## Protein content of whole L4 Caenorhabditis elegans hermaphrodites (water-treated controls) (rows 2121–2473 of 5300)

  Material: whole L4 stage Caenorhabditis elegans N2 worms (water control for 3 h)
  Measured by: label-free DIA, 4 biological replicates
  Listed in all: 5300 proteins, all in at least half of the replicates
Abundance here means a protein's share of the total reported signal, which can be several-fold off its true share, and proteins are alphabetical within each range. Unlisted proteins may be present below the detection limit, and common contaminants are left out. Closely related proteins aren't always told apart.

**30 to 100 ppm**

| gene or accession | protein |
| --- | --- |
| acox-3 | Acyl-coenzyme A oxidase acox-3 |
| acs-7 | Acyl-CoA synthetase 7 |
| B0001.1a |  |
| B0041.2a |  |
| B0205.11 | RIBOSOMAL_L9 domain-containing protein |
| B0280.9 | U3 small nucleolar RNA-associated protein 18 homolog |
| B0336.3a | C3H1-type domain-containing protein |
| B0350.2a |  |
| bca-1 | Beta carbonic anhydrase 1 |
| best-14 | Bestrophin homolog 14 |
| bub-1 | Mitotic checkpoint serine/threonine-protein kinase bub-1 |
| C01F1.1 | Transcription initiation factor IIF subunit alpha |
| C03H5.3a |  |
| C04H5.1 | Multifunctional methyltransferase subunit TRM112-like protein |
| C05D2.8 |  |
| C05D9.1 | PX domain-containing protein |
| C06A8.3 | DUF148 domain-containing protein |
| C06E1.9 | Uncharacterized protein C06E1.9 |
| C06G1.1a | BPI2 domain-containing protein |
| C07G1.4a |  |
| C11H1.9 | CRAL-TRIO domain-containing protein |
| C13G3.3a | Serine\/threonine protein phosphatase 2A regulatory subunit |
| C15H9.8a |  |
| C25H3.4 |  |
| C26B2.7a |  |
| C26E6.3 |  |
| C27B7.2 |  |
| C29F3.7a | CUB_2 domain-containing protein |
| C31H2.4 | Putative protein C31H2.4 |
| C33C12.9 | MTS domain-containing protein |
| C34C12.6 | CRAL-TRIO domain-containing protein C34C12.6 |
| C34C6.4 |  |
| C35D10.1 | ER membrane protein complex subunit 7 homolog |
| C35D10.10 | Thioredoxin-related transmembrane protein 2 homolog |
| C37H5.5 | Nucleolar complex protein 3 homolog |
| C38C6.2a | Aamy domain-containing protein |
| C39E9.13 |  |
| C39E9.14a | Dynein light intermediate chain |
| C39H7.4 |  |
| C42D4.8 | DNA-directed RNA polymerase subunit |
| C43E11.1 |  |
| C43E11.9 | 60S ribosome subunit biogenesis protein NIP7 homolog |
| C44C1.2 | Glyco_hydro_18 domain-containing protein |
| C45B2.5 | Gln-synt_C domain-containing protein |
| C45E5.1 |  |
| C45G9.5 | Uncharacterized protein C45G9.5 |
| C47B2.9 | S4 RNA-binding domain-containing protein |
| C49F8.3 | DB domain-containing protein |
| C49H3.3 |  |
| C50F2.3 |  |
| C53D5.5a |  |
| C54D1.4 | Aldedh domain-containing protein |
| C54D10.1 | glutathione S-transferase |
| C54E4.2a | Thyroglobulin type-1 domain-containing protein |
| C55A6.3 |  |
| C56A3.5 |  |
| cat-4 | GTP cyclohydrolase 1 |
| catp-8 | Probable manganese-transporting ATPase catp-8 |
| ccf-1 | CCR4-NOT transcription complex subunit 7 |
| cdh-4 | Cadherin-4 |
| cdk-7 | Cyclin-dependent kinase 7 |
| cmtr-1 | Cap-specific mRNA (nucleoside-2'-O-)-methyltransferase 1 |
| cnp-2 | Calcineurin-interacting protein 2 |
| coa-7 | Cytochrome c oxidase assembly factor 7 homolog |
| col-19 | Cuticle collagen 19 |
| cpi-1 | Cystatin cpi-1 |
| csn-1 | COP9 signalosome complex subunit 1 |
| csn-3 | COP9 signalosome complex subunit 3 |
| csn-6 | COP9 signalosome complex subunit 6 |
| cul-1 | Cullin-1 |
| cul-2 | Cullin-2 |
| D1005.2 | UTP--glucose-1-phosphate uridylyltransferase |
| D1046.1a |  |
| D1054.9a |  |
| D1069.2a | Transgelin |
| D1086.3 | DUF19 domain-containing protein |
| D2030.5 | VOC domain-containing protein |
| DC2.5a |  |
| deps-1 | P-granule-associated protein deps-1 |
| disl-2 | DIS3-like exonuclease 2 |
| dlc-2 | Probable dynein light chain 2, cytoplasmic |
| E02H1.6 | Adenylate kinase isoenzyme 6 homolog |
| elpc-3 | Elongator complex protein 3 |
| emb-5 | Suppressor of Ty 6 homolog |
| eppl-1 | Ethanolamine-phosphate phospho-lyase homolog 1 |
| F01D5.9 | Cytochrome P450 family |
| F01F1.2 | COX assembly mitochondrial protein |
| F01G4.3 |  |
| F02G3.1a |  |
| F10D2.11 | Putative UDP-glucuronosyltransferase ugt-41 |
| F10G2.1 | UPF0376 protein F10G2.1 |
| F11A3.2a |  |
| F11G11.5 |  |
| F13B9.1a | Protein transport protein sec16 |
| F13C5.2 | Bromo domain-containing protein |
| F13D11.4 | 3Beta_HSD domain-containing protein |
| F15A4.12 |  |
| F17E9.5 |  |
| F18C12.2a | J domain-containing protein |
| F18C12.3 |  |
| F20G4.1 |  |
| F21D5.3a | Plastocyanin-like domain-containing protein |
| F22B8.7 | MOSC domain-containing protein |
| F26E4.6 |  |
| F26F4.7 |  |
| F28B3.10 |  |
| F28C6.3 | WD_REPEATS_REGION domain-containing protein |
| F30H5.3 |  |
| F32D1.10 | DNA replication licensing factor MCM7 |
| F32E10.6 | Chromo domain-containing protein |
| F33A8.4 |  |
| F33A8.7 |  |
| F33H2.6 | TPR_REGION domain-containing protein |
| F35B12.2 |  |
| F35E12.10 | CUB_2 domain-containing protein |
| F36A2.3 |  |
| F36H1.2a | ANK_REP_REGION domain-containing protein |
| F37A4.1 | Uncharacterized protein F37A4.1 |
| F37C4.6a | Amino_oxidase domain-containing protein |
| F38A3.2 | Col_cuticle_N domain-containing protein |
| F38B6.4 | Phosphoribosylglycinamide formyltransferase |
| F39B2.3 | PKS_ER domain-containing protein |
| F39H12.3 | RIIa domain-containing protein |
| F40E10.5 |  |
| F40F8.11a | DUF1768 domain-containing protein |
| F41C3.3 | long-chain-fatty-acid-CoA ligase |
| F41E6.9 |  |
| F42A10.6 |  |
| F43D2.6 |  |
| F43G9.5 | Cleavage and polyadenylation specificity factor subunit 5 |
| F44A6.1a |  |
| F46C3.3a |  |
| F46E10.1a | long-chain-fatty-acid-CoA ligase |
| F46E10.8 | Ubiquitin carboxyl-terminal hydrolase |
| F52E1.7a | SHSP domain-containing protein |
| F53G2.6a | Xpo1 domain-containing protein |
| F54C9.9 | Kri1_C domain-containing protein |
| F54D7.2 |  |
| F55A4.1 |  |
| F55E10.6 |  |
| F56A3.3a |  |
| F58B3.4 | NUC153 domain-containing protein |
| F58B4.5 | CHK domain-containing protein |
| F58H1.1 | Alpha-mann_mid domain-containing protein |
| F59A3.4 |  |
| famh-136 | FAM161 homolog famh-136 |
| fce-1 | CAAX prenyl protease 1 homolog |
| gcp-2.1 | Glutamate carboxypeptidase 2 homolog |
| gly-5 | Polypeptide N-acetylgalactosaminyltransferase 5 |
| gpx-1 | Glutathione peroxidase 1 |
| gsp-4/gsp-3 | Serine/threonine-protein phosphatase PP1-delta |
| H06H21.8b | CHK domain-containing protein |
| H12D21.7a | Sulfurtransferase |
| H14E04.2a |  |
| H40L08.1 |  |
| H43I07.3a | Glyco_trans_2-like domain-containing protein |
| hil-2 | Histone H1.2 |
| hint-1 | Histidine triad nucleotide-binding protein 1 |
| hipr-1 | Huntington interacting protein related 1 |
| hmg-4 | FACT complex subunit SSRP1-A |
| hmg-5 | HMG box-containing protein 5 |
| hmt-1 | Heavy metal tolerance factor 1 |
| hoe-1 | Zinc phosphodiesterase ELAC protein 2 homolog |
| ifet-1 | Translational repressor ifet-1 |
| ipla-1 | Intracellular phospholipase A1 |
| K01A2.5a | AB hydrolase-1 domain-containing protein |
| K07C5.2 | Aldo_ket_red domain-containing protein |
| K07F5.13a | Nup54 domain-containing protein |
| K08D10.4 |  |
| K08E7.1 | TLDc domain-containing protein |
| K09D9.2 | Cytochrome P450 family |
| K10D3.4 |  |
| K10D6.2a |  |
| K11D12.3a | 7TM GPCR, serpentine receptor class r (Str) |
| K11H12.1 | Putative bolA-like protein K11H12.1 |
| K11H12.8a |  |
| lect-2 | Leukocyte cell-derived chemotaxin-2 homolog |
| let-413 | Protein Scribble homolog let-413 |
| let-721 | Electron transfer flavoprotein-ubiquinone oxidoreductase, mitochondrial |
| let-858 | Pre-mRNA-splicing factor CWC22 homolog |
| M03B6.2 | MFS domain-containing protein |
| M04C9.3a |  |
| M106.3a | PKS_ER domain-containing protein |
| M7.5 | Ubiquitin-like modifier-activating enzyme ATG7 |
| mask-1 | Ankyrin repeat and KH domain-containing protein mask-1 |
| mcm-6 | DNA replication licensing factor mcm-6 |
| mek-2 | Dual specificity mitogen-activated protein kinase kinase mek-2 |
| mfn-1 | Mitoferrin |
| miro-1 | Mitochondrial Rho GTPase 1 |
| mop-25.2 | MO25-like protein 2 |
| mrpl-19 | Large ribosomal subunit protein bL19m |
| mrpl-45 | Large ribosomal subunit protein mL45 |
| mtss-1 | Single-stranded DNA-binding protein, mitochondrial |
| nath-10 | RNA cytidine acetyltransferase |
| ndub-2 | Probable NADH dehydrogenase [ubiquinone] 1 beta subcomplex subunit 2, mitochondrial |
| nekl-3 | Serine/threonine-protein kinase nekl-3 |
| nft-1 | Nitrilase and fragile histidine triad fusion protein NitFhit |
| nol-16 | Nucleolar protein 16 |
| otub-1 | Ubiquitin thioesterase otubain-like |
| pdhk-2 | Probable [pyruvate dehydrogenase (acetyl-transferring)] kinase, mitochondrial |
| pgp-3 | Multidrug resistance protein pgp-3 |
| plk-2 | Serine/threonine-protein kinase plk-2 |
| pph-6 | Serine/threonine-protein phosphatase 6 catalytic subunit |
| prdh-1 | Proline dehydrogenase 1, mitochondrial |
| ptps-1 | Putative 6-pyruvoyl tetrahydrobiopterin synthase |
| R02F2.7 |  |
| R05D11.9 |  |
| R05H10.6 |  |
| R06C1.2 |  |
| R07H5.1 | Pex14_N domain-containing protein |
| R09A8.3 | BTB domain-containing protein |
| R09H10.5 |  |
| R10E4.1 | BTB domain-containing protein |
| R11G1.6a |  |
| R12E2.12 |  |
| R144.12 | Uncharacterized protein R144.12 |
| R166.2 |  |
| rei-2 | Guanine nucleotide exchange factor rei-2 |
| rfl-1 | NEDD8-activating enzyme E1 catalytic subunit |
| rha-2 | Putative ATP-dependent RNA helicase rha-2 |
| rnr-2 | Ribonucleoside-diphosphate reductase small chain |
| rpb-5 | DNA-directed RNA polymerases I, II, and III subunit RPABC1 |
| rrp-8 | Ribosomal RNA-processing protein 8 |
| rsr-2 | SRRM2 protein homolog rsr-2 |
| sds-22 | Protein phosphatase 1 regulatory subunit SDS22 homolog |
| sel-2 | Putative neurobeachin homolog |
| selt-1.1 | Thioredoxin reductase-like selenoprotein T homolog selt-1.1 |
| sftb-6 | Splicing factor 3B subunit 6-like protein |
| smg-2 | Regulator of nonsense transcripts 1 |
| smrd-1 | SWI/SNF-related matrix-associated actin-dependent regulator of chromatin subfamily A containing DEAD/H box 1 homolog |
| snr-7 | Probable small nuclear ribonucleoprotein G |
| sptl-3 | Serine palmitoyltransferase 3 |
| sur-6 | Serine/threonine-protein phosphatase 2A regulatory subunit sur-6 |
| suro-1 | Putative carboxypeptidase suro-1 |
| syx-3 | Putative syntaxin-3 |
| T01D3.5 |  |
| T02E9.2b | Ground-like domain-containing protein |
| T03F6.3 | Glucosamine-6-phosphate deaminase |
| T04A8.5 | Amidophosphoribosyltransferase |
| T04F3.1a | Aminotran_1_2 domain-containing protein |
| T05B4.3 |  |
| T06E6.1 |  |
| T09A5.5 | Uncharacterized protein T09A5.5 |
| T10B11.3 | RRM domain-containing protein |
| T11F9.11 |  |
| T13C2.6a | EGF-like domain-containing protein |
| T13H5.5 |  |
| T19C3.4 | Uncharacterized protein T19C3.4 |
| T19H12.9 | Putative UDP-glucuronosyltransferase ugt-12 |
| T21B6.1 | Peptidase S72 domain-containing protein |
| T21F4.1 |  |
| T21G5.4 |  |
| T22A3.2a | SHSP domain-containing protein |
| T23B12.2 |  |
| T23B5.1a |  |
| T24A6.20 | Acetyltransf_18 domain-containing protein |
| T26E3.4 | RWD domain-containing protein |
| T26G10.1 | Putative ATP-dependent RNA helicase T26G10.1 |
| T27C4.4a |  |
| T27F2.1 | Uncharacterized protein T27F2.1 |
| tag-131 | Neuferricin homolog |
| tat-1 | Phospholipid-transporting ATPase tat-1 |
| tatn-1 | Tyrosine aminotransferase |
| tra-2 | Sex-determining transformer protein 2 |
| ubc-12 | NEDD8-conjugating enzyme ubc-12 |
| ubxn-4 | UBX domain-containing protein 4 |
| ubxn-6 | UBX domain-containing protein 6 |
| ufbp-1 | DDRGK domain-containing protein 1 |
| vms-1 | tRNA endonuclease vms-1 |
| W02A2.3a | Chitin-binding type-2 domain-containing protein |
| W02D3.11a |  |
| W02D9.2b | Protein YIPF |
| W04G3.2 |  |
| W05G11.3 | Col_cuticle_N domain-containing protein |
| W08F4.3 |  |
| W09D10.1 | Arf-GAP domain-containing protein |
| W09D10.4 | Protein phosphatase |
| W09D12.1a | ZnMc domain-containing protein |
| wapl-1 | Wings apart-like protein homolog 1 |
| wrt-1 | Warthog protein 1 |
| Y106G6H.14 |  |
| Y106G6H.5 |  |
| Y111B2A.20a |  |
| Y116A8C.36a |  |
| Y116F11B.3 |  |
| Y11D7A.5 |  |
| Y17G7B.12 | Exonuclease domain-containing protein |
| Y32H12A.4 |  |
| Y34B4A.8a | Rho-GAP domain-containing protein |
| Y37E11B.5 | tRNA-dihydrouridine(47) synthase |
| Y37E3.11a | CTP_transf_like domain-containing protein |
| Y39A1A.11a |  |
| Y39A1A.3 |  |
| Y40D12A.2 | Carboxypeptidase |
| Y40G12A.1 | Ubiquitin carboxyl-terminal hydrolase |
| Y41D4A.5 | Tyrosine-protein phosphatase |
| Y41E3.7a |  |
| Y46G5A.29 |  |
| Y47G6A.19a | ShKT domain-containing protein |
| Y48C3A.14a | DNA topoisomerase |
| Y48E1C.4a |  |
| Y48G10A.1 | S-formylglutathione hydrolase |
| Y48G9A.8 | PIPK domain-containing protein |
| Y49C4A.8a | UDPGT domain-containing protein |
| Y50D7A.2 | Helicase ATP-binding domain-containing protein |
| Y51H1A.3a |  |
| Y53C12B.1 | WD_REPEATS_REGION domain-containing protein |
| Y53F4B.18 | Amidase domain-containing protein |
| Y54E10BR.6 | S1 motif domain-containing protein |
| Y54F10AM.6 |  |
| Y54F10BM.14 |  |
| Y54G11A.3 |  |
| Y54G9A.7 |  |
| Y55F3AM.3a |  |
| Y55F3BR.6a | SHSP domain-containing protein |
| Y55F3C.3c | Ion_trans domain-containing protein |
| Y56A3A.1a | NOT2_3_5 domain-containing protein |
| Y57G11C.4 | t-SNARE coiled-coil homology domain-containing protein |
| Y57G11C.43 |  |
| Y62E10A.12a | U6 snRNA-associated Sm-like protein LSm3 |
| Y66D12A.19 |  |
| Y71D11A.1a |  |
| Y71F9AM.4a |  |
| Y71G12B.25a | MFS domain-containing protein |
| Y71H2AM.15a | AIP3 domain-containing protein |
| Y73C8B.3 |  |
| Y75B8A.7 | U3 small nucleolar ribonucleoprotein protein MPP10 |
| Y82E9BR.18 |  |
| Y92H12BR.2 |  |
| Y94H6A.5a | ATP-dependent RNA helicase |
| Y95B8A.8 | DZF domain-containing protein |
| Y97E10AR.6 | BSD domain-containing protein |
| ymel-1 | ATP-dependent zinc metalloprotease YME1 homolog |
| ZC395.3a |  |
| ZC513.4 |  |
| ZC518.2 |  |
| ZK1010.2 | DUF155 domain-containing protein |
| ZK1058.6 | CN hydrolase domain-containing protein |
| ZK1128.1 | Protein arginine methyltransferase NDUFAF7 homolog, mitochondrial |
| ZK1151.1m | GAR domain-containing protein |
| ZK121.1a | Glutaredoxin domain-containing protein |
| ZK154.1 |  |
| ZK337.1a |  |
| ZK353.9 | PITH domain-containing protein ZK353.9 |
| ZK381.1a | HORMA domain-containing protein |
| ZK484.3 |  |
| ZK524.3a | Anticodon_1 domain-containing protein |
| ZK550.6 | Probable phytanoyl-CoA dioxygenase |
| ZK632.4 | Probable mannose-6-phosphate isomerase |
| ZK742.4 | Oxidored_FMN domain-containing protein |
| ZK792.5 |  |
| ZK822.2 | DUF148 domain-containing protein |
| ZK858.7 |  |